# PF3D7_1308900 – mRNA-decapping enzyme 2, putative in Plasmodium falciparum [Q8IEM5]

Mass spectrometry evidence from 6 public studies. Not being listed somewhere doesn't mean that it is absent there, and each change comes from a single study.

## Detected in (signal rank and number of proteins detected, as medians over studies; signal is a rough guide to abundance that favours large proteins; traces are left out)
asexual blood stage (Plasmodium falciparum with Homo sapiens) — #1300 of 5900 (1 study)
gametocytes — #1100 of 4300 (1 study)
cultured cells — #1100 of 3800 (2 studies, 1100 to 1200)
cultured cells (Plasmodium falciparum with Homo sapiens) — #1600 of 2500 (1 study)

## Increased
GID2 knockout vs wild type, in Plasmodium falciparum parasites in cultured human red blood cells, whole cell lysate: 1.8× (n=5)

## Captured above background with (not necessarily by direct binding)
PhIL1-BirA-GFP with biotin vs wild-type 3D7 with biotin, in streptavidin pull-downs from Plasmodium falciparum PfPhIL1-BirA-GFP blood-stage parasites vs streptavidin pull-downs from Plasmodium falciparum 3D7 blood-stage parasites: 3.1× (n=2)
SPM3-BirA*-GFP pull-down vs parental control pull-down, in streptavidin pull-downs from Plasmodium falciparum 3D7-iGP stage III gametocytes grown in human erythrocytes: 3× (n=3)